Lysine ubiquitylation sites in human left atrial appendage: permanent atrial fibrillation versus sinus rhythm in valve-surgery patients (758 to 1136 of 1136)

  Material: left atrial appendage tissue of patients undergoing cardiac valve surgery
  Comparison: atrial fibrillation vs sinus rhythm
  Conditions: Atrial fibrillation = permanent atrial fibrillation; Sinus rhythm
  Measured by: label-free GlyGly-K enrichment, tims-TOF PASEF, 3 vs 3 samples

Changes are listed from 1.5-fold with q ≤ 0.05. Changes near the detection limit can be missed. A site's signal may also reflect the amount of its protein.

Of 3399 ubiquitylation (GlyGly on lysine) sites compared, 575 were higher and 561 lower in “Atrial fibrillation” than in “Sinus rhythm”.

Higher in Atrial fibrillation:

| gene | residue | accession | fold change | same direction in |
| --- | --- | --- | --- | --- |
| BRCC3 | K65 | P46736 | 1.8-fold | 3/3 |
| GNAI2/GNAI3/GNAI1 | K249 | P04899 | 1.8-fold | 2/2 |
| CAPNS1 | K179 | P04632 | 1.7-fold | 3/3 |
| ACSL1 | K207 | P33121 | 1.7-fold | 3/3 |
| IMPDH2 | K242 | P12268 | 1.7-fold | 3/3 |
| PTBP1/PTBP3 | K259 | P26599 | 1.7-fold | 3/3 |
| KCTD10 | K32 | Q9H3F6 | 1.7-fold | 3/3 |
| ATP6V1E1 | K10 | P36543 | 1.7-fold | 3/3 |
| CLCN6 | K46 | P51797 | 1.7-fold | 3/3 |
| SCAMP1 | K89 | O15126 | 1.7-fold | 3/3 |
| ABHD16A | K429 | O95870 | 1.7-fold | 3/3 |
| MOCS2 | K39 | O96033 | 1.7-fold | 3/3 |
| CAVIN1 | K161 | Q6NZI2 | 1.7-fold | 3/3 |
| SLC6A6 | K15 | P31641 | 1.7-fold | 3/3 |
| GPI | K73 | P06744 | 1.7-fold | 3/3 |
| TPI1 | K188 | P60174 | 1.7-fold | 3/3 |
| ERBB2/ERBB4 | K860 | P04626 | 1.7-fold | 3/3 |
| SH3GLB1 | K29 | Q9Y371 | 1.7-fold | 3/3 |
| CHP1 | K19 | Q99653 | 1.7-fold | 2/2 |
| SLC6A6 | K11 | P31641 | 1.7-fold | 3/3 |
| PCM1 | K399 | Q15154 | 1.7-fold | 2/2 |
| CCDC50 | K215 | Q8IVM0 | 1.7-fold | 2/2 |
| PCM1 | K841 | Q15154 | 1.7-fold | 3/3 |
| DNAJC5 | K72 | Q9H3Z4 | 1.7-fold | 3/3 |
| VAMP3/VAMP2 | K66 | Q15836 | 1.7-fold | 3/3 |
| ABCC9 | K516 | O60706 | 1.7-fold | 3/3 |
| YWHAH | K110 | Q04917 | 1.7-fold | 3/3 |
| MFN2 | K154 | O95140 | 1.7-fold | 3/3 |
| PPP1CB/PPP1CC/PPP1CA | K140 | P62140 | 1.7-fold | 3/3 |
| PLXNB2 | K1834 | O15031 | 1.7-fold | 3/3 |
| PDCD6IP | K638 | Q8WUM4 | 1.7-fold | 3/3 |
| USP25 | K715 | Q9UHP3 | 1.7-fold | 3/3 |
| ANTXR1 | K445 | Q9H6X2 | 1.7-fold | 3/3 |
| SLC16A1 | K462 | P53985 | 1.7-fold | 3/3 |
| CD151 | K8 | P48509 | 1.7-fold | 3/3 |
| ATXN3 | K190 | P54252 | 1.7-fold | 3/3 |
| YWHAQ | K49 | P27348 | 1.7-fold | 3/3 |
| UBA3 | K361 | Q8TBC4 | 1.7-fold | 3/3 |
| DNAJB2 | K59 | P25686 | 1.7-fold | 3/3 |
| RPL24 | K12 | P83731 | 1.7-fold | 3/3 |
| TM7SF3 | K558 | Q9NS93 | 1.7-fold | 3/3 |
| EPHX1 | K52 | P07099 | 1.7-fold | 2/2 |
| CALCOCO2 | K281 | Q13137 | 1.7-fold | 3/3 |
| TMEM127 | K25 | O75204 | 1.7-fold | 3/3 |
| DES | K318 | P17661 | 1.7-fold | 3/3 |
| CLCN4 | K659 | P51793 | 1.7-fold | 3/3 |
| FBXO32 | K88 | Q969P5 | 1.7-fold | 3/3 |
| MARK3 | K681 | P27448 | 1.7-fold | 3/3 |
| HCAR2/HCAR3 | K337 | Q8TDS4 | 1.7-fold | 3/3 |
| WDR1 | K104 | O75083 | 1.7-fold | 2/2 |
| GLYR1 | K335 | Q49A26 | 1.7-fold | 3/3 |
| INSR | K1057 | P06213 | 1.7-fold | 3/3 |
| SLC25A3 | K218 | Q00325 | 1.7-fold | 2/2 |
| POPDC1 | K255 | Q8NE79 | 1.7-fold | 2/2 |
| COPS5 | K34 | Q92905 | 1.7-fold | 3/3 |
| MYO6 | K1076 | Q9UM54 | 1.7-fold | 3/3 |
| CASQ2 | K40 | O14958 | 1.7-fold | 2/2 |
| EEF2 | K426 | P13639 | 1.7-fold | 3/3 |
| FASN | K2449 | P49327 | 1.7-fold | 3/3 |
| ATP1A3 | K458 | P13637 | 1.7-fold | 3/3 |
| PI4K2A | K336 | Q9BTU6 | 1.7-fold | 3/3 |
| STEAP2 | K64 | Q8NFT2 | 1.7-fold | 3/3 |
| GRAMD4 | K521 | Q6IC98 | 1.7-fold | 3/3 |
| TLN2 | K690 | Q9Y4G6 | 1.7-fold | 3/3 |
| MYH7 | K565 | P12883 | 1.7-fold | 3/3 |
| TUBA1B/TUBA4A/TUBA1A/… | K370 | P68363 | 1.7-fold | 3/3 |
| ANTXR1 | K374 | Q9H6X2 | 1.7-fold | 3/3 |
| ANXA6 | K370 | P08133 | 1.6-fold | 3/3 |
| ADCY9 | K723 | O60503 | 1.6-fold | 3/3 |
| HSPA1B/HSPA1A | K77 | P0DMV9 | 1.6-fold | 3/3 |
| TOLLIP | K66 | Q9H0E2 | 1.6-fold | 3/3 |
| YWHAQ | K139 | P27348 | 1.6-fold | 3/3 |
| UCHL5 | K210 | Q9Y5K5 | 1.6-fold | 2/2 |
| EEF1A1P5/EEF1A1 | K165 | Q5VTE0 | 1.6-fold | 3/3 |
| GPI | K12 | P06744 | 1.6-fold | 3/3 |
| ANKRD1 | K132 | Q15327 | 1.6-fold | 3/3 |
| RAB23 | K132 | Q9ULC3 | 1.6-fold | 3/3 |
| CHMP1B | K104 | Q7LBR1 | 1.6-fold | 3/3 |
| HSPA8 | K3 | P11142 | 1.6-fold | 3/3 |
| CMIP | K74 | Q8IY22 | 1.6-fold | 3/3 |
| ACTR10 | K173 | Q9NZ32 | 1.6-fold | 2/2 |
| LANCL1 | K128 | O43813 | 1.6-fold | 3/3 |
| MAP1B | K1858 | P46821 | 1.6-fold | 2/2 |
| CEFIP | K504 | Q711Q0 | 1.6-fold | 3/3 |
| USP25 | K254 | Q9UHP3 | 1.6-fold | 3/3 |
| MYH11 | K1452 | P35749 | 1.6-fold | 3/3 |
| SCARA5 | K31 | Q6ZMJ2 | 1.6-fold | 3/3 |
| ATP6V0A1 | K666 | Q93050 | 1.6-fold | 3/3 |
| SLC9A6 | K560 | Q92581 | 1.6-fold | 3/3 |
| CUL5 | K724 | Q93034 | 1.6-fold | 3/3 |
| SLCO2B1 | K702 | O94956 | 1.6-fold | 3/3 |
| GPI | K252 | P06744 | 1.6-fold | 3/3 |
| CLTB | K204 | P09497 | 1.6-fold | 3/3 |
| TOLLIP | K150 | Q9H0E2 | 1.6-fold | 3/3 |
| CSF1R | K586 | P07333 | 1.6-fold | 3/3 |
| PLSCR1 | K223 | O15162 | 1.6-fold | 3/3 |
| MACROH2A1 | K116 | O75367 | 1.6-fold | 3/3 |
| CUL3 | K262 | Q13618 | 1.6-fold | 3/3 |
| ALB | K88 | P02768 | 1.6-fold | 3/3 |
| EMD | K79 | P50402 | 1.6-fold | 2/2 |
| CHRM2 | K222 | P08172 | 1.6-fold | 2/2 |
| CTNND1 | K710 | O60716 | 1.6-fold | 3/3 |
| HSPA8 | K597 | P11142 | 1.6-fold | 2/2 |
| WRNIP1 | K661 | Q96S55 | 1.6-fold | 3/3 |
| GLIPR2 | K15 | Q9H4G4 | 1.6-fold | 2/2 |
| PACSIN3 | K70 | Q9UKS6 | 1.6-fold | 3/3 |
| FBXO40 | K338 | Q9UH90 | 1.6-fold | 3/3 |
| RHOC | K162 | P08134 | 1.6-fold | 3/3 |
| GPRC5B | K334 | Q9NZH0 | 1.6-fold | 3/3 |
| ACKR3 | K328 | P25106 | 1.6-fold | 2/2 |
| S100A10 | K28 | P60903 | 1.6-fold | 2/2 |
| LYN | K20 | P07948 | 1.6-fold | 3/3 |
| MAP1B | K979 | P46821 | 1.6-fold | 3/3 |
| PTPN23 | K32 | Q9H3S7 | 1.6-fold | 2/2 |
| MINDY3 | K71 | Q9H8M7 | 1.6-fold | 3/3 |
| SLC8A1 | K286 | P32418 | 1.6-fold | 3/3 |
| USP25 | K312 | Q9UHP3 | 1.6-fold | 3/3 |
| H4C1 | K80 | P62805 | 1.6-fold | 3/3 |
| GSN | K675 | P06396 | 1.6-fold | 3/3 |
| FAM120A | K25 | Q9NZB2 | 1.6-fold | 3/3 |
| TTN | K13596 | Q8WZ42 | 1.6-fold | 3/3 |
| CORIN | K2 | Q9Y5Q5 | 1.6-fold | 3/3 |
| AXL | K570 | P30530 | 1.6-fold | 3/3 |
| APOL3 | K144 | O95236 | 1.6-fold | 2/2 |
| DES | K339 | P17661 | 1.6-fold | 3/3 |
| PDLIM1 | K309 | O00151 | 1.6-fold | 3/3 |
| YWHAQ | K3 | P27348 | 1.6-fold | 3/3 |
| EIF3A | K285 | Q14152 | 1.6-fold | 3/3 |
| GYG1 | K209 | P46976 | 1.6-fold | 3/3 |
| CUL3 | K235 | Q13618 | 1.6-fold | 2/2 |
| RPS2 | K58 | P15880 | 1.6-fold | 3/3 |
| ANXA2/ANXA2P2 | K115 | P07355 | 1.6-fold | 3/3 |
| TPM4 | K169 | P67936 | 1.6-fold | 3/3 |
| H1-4/H1-5/H1-3/… | K90 | P10412 | 1.6-fold | 3/3 |
| MGRN1 | K164 | O60291 | 1.6-fold | 3/3 |
| RNF122 | K122 | Q9H9V4 | 1.6-fold | 3/3 |
| EIF3K | K140 | Q9UBQ5 | 1.6-fold | 3/3 |
| GJA1 | K346 | P17302 | 1.6-fold | 3/3 |
| PKM | K62 | P14618 | 1.6-fold | 2/2 |
| SLCO2B1 | K703 | O94956 | 1.6-fold | 3/3 |
| MSN | K139 | P26038 | 1.6-fold | 3/3 |
| RABGEF1 | K103 | Q9UJ41 | 1.6-fold | 3/3 |
| ALB | K117 | P02768 | 1.5-fold | 3/3 |
| DYNLT3 | K63 | P51808 | 1.5-fold | 3/3 |
| SNTA1 | K213 | Q13424 | 1.5-fold | 3/3 |
| HSP90AA1/HSP90AA5P | K224 | P07900 | 1.5-fold | 3/3 |
| SGCE | K366 | O43556 | 1.5-fold | 3/3 |
| CAVIN1 | K165 | Q6NZI2 | 1.5-fold | 3/3 |
| ENTPD1 | K5 | P49961 | 1.5-fold | 2/2 |
| SKP1 | K142 | P63208 | 1.5-fold | 2/2 |
| ARL15 | K157 | Q9NXU5 | 1.5-fold | 3/3 |
| AHNAK | K5524 | Q09666 | 1.5-fold | 2/2 |
| FHL1 | K34 | Q13642 | 1.5-fold | 3/3 |
| USP24 | K2554 | Q9UPU5 | 1.5-fold | 3/3 |
| FABP3 | K91 | P05413 | 1.5-fold | 3/3 |
| TRIM25 | K439 | Q14258 | 1.5-fold | 3/3 |
| AHCYL2/AHCYL1 | K192 | Q96HN2 | 1.5-fold | 3/3 |
| CLINT1 | K192 | Q14677 | 1.5-fold | 2/2 |
| GJA1 | K9 | P17302 | 1.5-fold | 3/3 |
| ANXA1 | K214 | P04083 | 1.5-fold | 3/3 |
| FARP1 | K1003 | Q9Y4F1 | 1.5-fold | 3/3 |
| EPN1 | K246 | Q9Y6I3 | 1.5-fold | 3/3 |
| ATP8A1 | K922 | Q9Y2Q0 | 1.5-fold | 3/3 |
| WLS | K217 | Q5T9L3 | 1.5-fold | 3/3 |
| MAGED1 | K605 | Q9Y5V3 | 1.5-fold | 3/3 |
| RPL30 | K23 | P62888 | 1.5-fold | 3/3 |
| TOLLIP | K63 | Q9H0E2 | 1.5-fold | 3/3 |
| VIM | K334 | P08670 | 1.5-fold | 3/3 |
| LDAF1 | K3 | Q96B96 | 1.5-fold | 2/2 |
| SLC12A2 | K280 | P55011 | 1.5-fold | 2/2 |
| AHNAK | K128 | Q09666 | 1.5-fold | 3/3 |
| SLC8A1/SLC8A2 | K260 | P32418 | 1.5-fold | 3/3 |
| USP11 | K840 | P51784 | 1.5-fold | 3/3 |
| EHD2 | K6 | Q9NZN4 | 1.5-fold | 3/3 |
| ACTN2 | K409 | P35609 | 1.5-fold | 2/2 |
| SNAP23 | K64 | O00161 | 1.5-fold | 3/3 |
| UBR2 | K1187 | Q8IWV8 | 1.5-fold | 3/3 |
| EPS15 | K413 | P42566 | 1.5-fold | 3/3 |
| NPR2 | K739 | P20594 | 1.5-fold | 2/2 |
| TPRG1L | K221 | Q5T0D9 | 1.5-fold | 3/3 |
| PECAM1 | K631 | P16284 | 1.5-fold | 3/3 |
| HSPA8/HSPA2 | K102 | P11142 | 1.5-fold | 3/3 |
| GRAMD4 | K133 | Q6IC98 | 1.5-fold | 3/3 |
| YWHAE | K73 | P62258 | 1.5-fold | 3/3 |
| ATP2B4 | K75 | P23634 | 1.5-fold | 2/2 |
| PGK1 | K216 | P00558 | 1.5-fold | 2/2 |
| NUTF2 | K55 | P61970 | 1.5-fold | 3/3 |
| ATP13A3 | K128 | Q9H7F0 | 1.5-fold | 3/3 |
| HNRNPH2/HNRNPH1 | K200 | P55795 | 1.5-fold | 2/2 |
| INSR/INSRR/IGF1R | K1195 | P06213 | 1.5-fold | 3/3 |
| RTRAF | K154 | Q9Y224 | 1.5-fold | 2/2 |
| PIP4P2 | K70 | Q8N4L2 | 1.5-fold | 3/3 |
| RAC1 | K133 | P63000 | 1.5-fold | 3/3 |
| ANXA7 | K199 | P20073 | 1.5-fold | 3/3 |
| ITM2A | K37 | O43736 | 1.5-fold | 3/3 |
| TTN | K7236 | Q8WZ42 | 1.5-fold | 2/2 |

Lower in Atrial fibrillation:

| symbol | site | accession | fold change | same direction in |
| --- | --- | --- | --- | --- |
| MARCKS | K11 | P29966 | 1.7-fold | 2/2 |
| TTN | K10081 | Q8WZ42 | 1.7-fold | 3/3 |
| COMT | K259 | P21964 | 1.7-fold | 3/3 |
| TTN | K26598 | Q8WZ42 | 1.7-fold | 3/3 |
| MYOM2 | K125 | P54296 | 1.7-fold | 2/2 |
| RAB24 | K104 | Q969Q5 | 1.7-fold | 3/3 |
| ENO1 | K89 | P06733 | 1.7-fold | 3/3 |
| TRIM54 | K119 | Q9BYV2 | 1.7-fold | 3/3 |
| TTN | K21550 | Q8WZ42 | 1.7-fold | 3/3 |
| TTN | K31492 | Q8WZ42 | 1.7-fold | 2/2 |
| PRKAR2A/PRKAR2B | K345 | P13861 | 1.7-fold | 3/3 |
| TNNT2 | K74 | P45379 | 1.7-fold | 3/3 |
| TTN | K31239 | Q8WZ42 | 1.7-fold | 3/3 |
| MYOM2 | K881 | P54296 | 1.7-fold | 3/3 |
| MYH6 | K364 | P13533 | 1.7-fold | 2/2 |
| TTN | K23477 | Q8WZ42 | 1.7-fold | 3/3 |
| TTN | K24080 | Q8WZ42 | 1.7-fold | 3/3 |
| TTN | K30035 | Q8WZ42 | 1.7-fold | 2/2 |
| BRAP | K385 | Q7Z569 | 1.7-fold | 3/3 |
| TACC2 | K2693 | O95359 | 1.7-fold | 3/3 |
| TTN | K20758 | Q8WZ42 | 1.7-fold | 3/3 |
| ANKRD1 | K13 | Q15327 | 1.7-fold | 3/3 |
| TMOD1 | K354 | P28289 | 1.7-fold | 2/2 |
| PFN1 | K54 | P07737 | 1.7-fold | 3/3 |
| TTN | K24401 | Q8WZ42 | 1.7-fold | 3/3 |
| TNNT2 | K244 | P45379 | 1.7-fold | 2/2 |
| TPM2 | K213 | P07951 | 1.7-fold | 3/3 |
| TTN | K15065 | Q8WZ42 | 1.7-fold | 2/2 |
| MYOM3 | K1299 | Q5VTT5 | 1.7-fold | 3/3 |
| TTN | K17525 | Q8WZ42 | 1.7-fold | 2/2 |
| MYL4 | K102 | P12829 | 1.7-fold | 3/3 |
| CKB | K313 | P12277 | 1.7-fold | 3/3 |
| PRDX2 | K196 | P32119 | 1.7-fold | 2/2 |
| MYOM2 | K625 | P54296 | 1.7-fold | 3/3 |
| TTN | K32458 | Q8WZ42 | 1.7-fold | 3/3 |
| FTH1 | K147 | P02794 | 1.7-fold | 3/3 |
| TTN | K9960 | Q8WZ42 | 1.7-fold | 3/3 |
| TTN | K9649 | Q8WZ42 | 1.7-fold | 2/2 |
| MYL4 | K42 | P12829 | 1.7-fold | 3/3 |
| UBA1 | K593 | P22314 | 1.7-fold | 3/3 |
| MYOM2 | K1452 | P54296 | 1.7-fold | 3/3 |
| TTN | K25737 | Q8WZ42 | 1.7-fold | 3/3 |
| MYOM1 | K1431 | P52179 | 1.7-fold | 3/3 |
| HSPB1 | K123 | P04792 | 1.7-fold | 3/3 |
| TTN | K31242 | Q8WZ42 | 1.7-fold | 3/3 |
| MYOM1 | K373 | P52179 | 1.7-fold | 2/2 |
| EEF1A1P5/EEF1A1 | K172 | Q5VTE0 | 1.7-fold | 3/3 |
| CAVIN2 | K173 | O95810 | 1.7-fold | 2/2 |
| MYOM1 | K1274 | P52179 | 1.7-fold | 3/3 |
| MTHFD1 | K588 | P11586 | 1.7-fold | 2/2 |
| DSP | K2786 | P15924 | 1.7-fold | 2/2 |
| TTN | K26382 | Q8WZ42 | 1.7-fold | 3/3 |
| RNH1 | K287 | P13489 | 1.7-fold | 3/3 |
| NEBL | K705 | O76041 | 1.7-fold | 2/2 |
| ALDH1L1 | K21 | O75891 | 1.7-fold | 2/2 |
| MYH7/MYH6 | K278 | P12883 | 1.7-fold | 3/3 |
| PLEC | K1508 | Q15149 | 1.7-fold | 2/2 |
| TTN | K24911 | Q8WZ42 | 1.7-fold | 3/3 |
| TTN | K4183 | Q8WZ42 | 1.7-fold | 2/2 |
| TTN | K29538 | Q8WZ42 | 1.6-fold | 3/3 |
| STYXL2 | K489 | Q5VZP5 | 1.6-fold | 3/3 |
| UBE2N/UBE2NL | K82 | P61088 | 1.6-fold | 3/3 |
| TBCB | K106 | Q99426 | 1.6-fold | 3/3 |
| HBA1 | K8 | P69905 | 1.6-fold | 3/3 |
| PSMD4 | K365 | P55036 | 1.6-fold | 2/2 |
| ENO3 | K89 | P13929 | 1.6-fold | 3/3 |
| PRDX6 | K209 | P30041 | 1.6-fold | 3/3 |
| TTN | K22021 | Q8WZ42 | 1.6-fold | 2/2 |
| TRIM54 | K49 | Q9BYV2 | 1.6-fold | 3/3 |
| C3 | K722 | P01024 | 1.6-fold | 3/3 |
| ANK1 | K801 | P16157 | 1.6-fold | 3/3 |
| TRIM32 | K175 | Q13049 | 1.6-fold | 3/3 |
| HBA1 | K12 | P69905 | 1.6-fold | 3/3 |
| TTN | K33154 | Q8WZ42 | 1.6-fold | 3/3 |
| SOD1 | K123 | P00441 | 1.6-fold | 2/2 |
| TMSB4X | K39 | P62328 | 1.6-fold | 3/3 |
| MYH6 | K352 | P13533 | 1.6-fold | 3/3 |
| TAGLN | K21 | Q01995 | 1.6-fold | 3/3 |
| PGK1 | K146 | P00558 | 1.6-fold | 3/3 |
| TTN | K32221 | Q8WZ42 | 1.6-fold | 3/3 |
| ACYP2 | K68 | P14621 | 1.6-fold | 3/3 |
| ARPC1B | K308 | O15143 | 1.6-fold | 3/3 |
| MYBPC3 | K1242 | Q14896 | 1.6-fold | 3/3 |
| TTN | K3374 | Q8WZ42 | 1.6-fold | 3/3 |
| TNNI3 | K164 | P19429 | 1.6-fold | 3/3 |
| UBE2L5/UBE2L3 | K138 | A0A1B0GUS4 | 1.6-fold | 3/3 |
| TTN | K10166 | Q8WZ42 | 1.6-fold | 3/3 |
| SRP9 | K76 | P49458 | 1.6-fold | 2/2 |
| MYOM1 | K1403 | P52179 | 1.6-fold | 2/2 |
| DDX1 | K82 | Q92499 | 1.6-fold | 3/3 |
| TTN | K30133 | Q8WZ42 | 1.6-fold | 3/3 |
| TTN | K33464 | Q8WZ42 | 1.6-fold | 3/3 |
| MYL4 | K45 | P12829 | 1.6-fold | 3/3 |
| MYOM3 | K760 | Q5VTT5 | 1.6-fold | 2/2 |
| ABHD2 | K57 | P08910 | 1.6-fold | 3/3 |
| TTN | K26962 | Q8WZ42 | 1.6-fold | 3/3 |
| CARHSP1 | K64 | Q9Y2V2 | 1.6-fold | 2/2 |
| TPM1 | K140 | P09493 | 1.6-fold | 3/3 |
| TTN | K23627 | Q8WZ42 | 1.6-fold | 3/3 |
| TPM2 | K226 | P07951 | 1.6-fold | 3/3 |
| RPL6 | K94 | Q02878 | 1.6-fold | 2/2 |
| TTN | K2532 | Q8WZ42 | 1.6-fold | 3/3 |
| TTN | K4107 | Q8WZ42 | 1.6-fold | 3/3 |
| TLN2 | K258 | Q9Y4G6 | 1.6-fold | 2/2 |
| MYH11 | K4 | P35749 | 1.6-fold | 2/2 |
| TTN | K29734 | Q8WZ42 | 1.6-fold | 3/3 |
| TTN | K19519 | Q8WZ42 | 1.6-fold | 3/3 |
| MFN1 | K63 | Q8IWA4 | 1.6-fold | 3/3 |
| CPNE3 | K262 | O75131 | 1.6-fold | 3/3 |
| PFKP | K289 | Q01813 | 1.6-fold | 3/3 |
| TTN | K3842 | Q8WZ42 | 1.6-fold | 2/2 |
| ASNS | K203 | P08243 | 1.6-fold | 3/3 |
| TTN | K23021 | Q8WZ42 | 1.6-fold | 3/3 |
| TTN | K10653 | Q8WZ42 | 1.6-fold | 3/3 |
| CTNNA3 | K162 | Q9UI47 | 1.6-fold | 3/3 |
| RILPL1 | K103 | Q5EBL4 | 1.6-fold | 2/2 |
| TTN | K33095 | Q8WZ42 | 1.6-fold | 3/3 |
| RPS3 | K62 | P23396 | 1.6-fold | 3/3 |
| GRB2 | K109 | P62993 | 1.6-fold | 2/2 |
| MYOM1 | K1442 | P52179 | 1.6-fold | 3/3 |
| MYH3/MYH1/MYH7/… | K406 | P11055 | 1.6-fold | 3/3 |
| MYH7/MYH6/MYH13 | K876 | P12883 | 1.6-fold | 3/3 |
| CAVIN2 | K257 | O95810 | 1.6-fold | 2/2 |
| TTN | K29852 | Q8WZ42 | 1.6-fold | 2/2 |
| CCT7 | K55 | Q99832 | 1.6-fold | 3/3 |
| HBD/HBB | K145 | P02042 | 1.6-fold | 3/3 |
| PSMC3 | K245 | P17980 | 1.6-fold | 3/3 |
| TPM4 | K11 | P67936 | 1.6-fold | 3/3 |
| TTN | K3614 | Q8WZ42 | 1.6-fold | 3/3 |
| UBE2N/UBE2NL | K24 | P61088 | 1.6-fold | 3/3 |
| HBA1 | K62 | P69905 | 1.6-fold | 3/3 |
| TTN | K33902 | Q8WZ42 | 1.6-fold | 3/3 |
| MIEF2 | K64 | Q96C03 | 1.6-fold | 3/3 |
| TMSB4X | K4 | P62328 | 1.6-fold | 3/3 |
| TTN | K21668 | Q8WZ42 | 1.6-fold | 3/3 |
| ATP2A2 | K169 | P16615 | 1.6-fold | 2/2 |
| ALB | K161 | P02768 | 1.6-fold | 2/2 |
| HNRNPH2/HNRNPH1 | K167 | P55795 | 1.5-fold | 3/3 |
| MYL7 | K119 | Q01449 | 1.5-fold | 3/3 |
| CALM3/CALM2/CALM1 | K78 | P0DP25 | 1.5-fold | 3/3 |
| TTN | K30010 | Q8WZ42 | 1.5-fold | 2/2 |
| TTN | K20326 | Q8WZ42 | 1.5-fold | 2/2 |
| MYOM1 | K1166 | P52179 | 1.5-fold | 3/3 |
| TOR1AIP1 | K308 | Q5JTV8 | 1.5-fold | 3/3 |
| TTN | K21462 | Q8WZ42 | 1.5-fold | 3/3 |
| TTN | K30146 | Q8WZ42 | 1.5-fold | 3/3 |
| TTN | K13695 | Q8WZ42 | 1.5-fold | 3/3 |
| MAGED2 | K207 | Q9UNF1 | 1.5-fold | 2/2 |
| ATXN10 | K262 | Q9UBB4 | 1.5-fold | 3/3 |
| HERC2 | K990 | O95714 | 1.5-fold | 3/3 |
| TTN | K24602 | Q8WZ42 | 1.5-fold | 3/3 |
| SAMHD1 | K66 | Q9Y3Z3 | 1.5-fold | 2/2 |
| MYOM2 | K441 | P54296 | 1.5-fold | 3/3 |
| KRT8 | K130 | P05787 | 1.5-fold | 2/2 |
| BIRC6 | K2270 | Q9NR09 | 1.5-fold | 3/3 |
| HBA1 | K140 | P69905 | 1.5-fold | 3/3 |
| TPD52L2 | K108 | O43399 | 1.5-fold | 3/3 |
| TNNI1 | K182 | P19237 | 1.5-fold | 3/3 |
| TTN | K10158 | Q8WZ42 | 1.5-fold | 3/3 |
| CSNK1A1 | K62 | P48729 | 1.5-fold | 2/2 |
| XRCC6 | K114 | P12956 | 1.5-fold | 3/3 |
| HSPB1 | K114 | P04792 | 1.5-fold | 3/3 |
| TTN | K25181 | Q8WZ42 | 1.5-fold | 2/2 |
| PRMT5 | K241 | O14744 | 1.5-fold | 3/3 |
| IST1 | K7 | P53990 | 1.5-fold | 3/3 |
| H2BC11/H2BC4 | K6 | P06899 | 1.5-fold | 2/2 |
| EZR | K450 | P15311 | 1.5-fold | 3/3 |
| AK1 | K166 | P00568 | 1.5-fold | 3/3 |
| CAVIN2 | K10 | O95810 | 1.5-fold | 3/3 |
| ANXA6 | K81 | P08133 | 1.5-fold | 2/2 |
| MYH3/MYH1/MYH7/… | K1392 | P11055 | 1.5-fold | 3/3 |
| SAR1A | K146 | Q9NR31 | 1.5-fold | 3/3 |
| PPP2R1A | K272 | P30153 | 1.5-fold | 3/3 |
| TPM3/TPM1 | K60 | P06753 | 1.5-fold | 3/3 |
| TTN | K26374 | Q8WZ42 | 1.5-fold | 2/2 |
| HBA1 | K17 | P69905 | 1.5-fold | 3/3 |
| BAG6 | K56 | P46379 | 1.5-fold | 3/3 |
| H1-4/H1-6/H1-3/… | K75 | P10412 | 1.5-fold | 3/3 |
| PLIN1 | K377 | O60240 | 1.5-fold | 3/3 |
| NEXN | K536 | Q0ZGT2 | 1.5-fold | 2/2 |
| CAT | K477 | P04040 | 1.5-fold | 2/2 |
| MYL4 | K100 | P12829 | 1.5-fold | 2/2 |
| SPTAN1 | K1432 | Q13813 | 1.5-fold | 3/3 |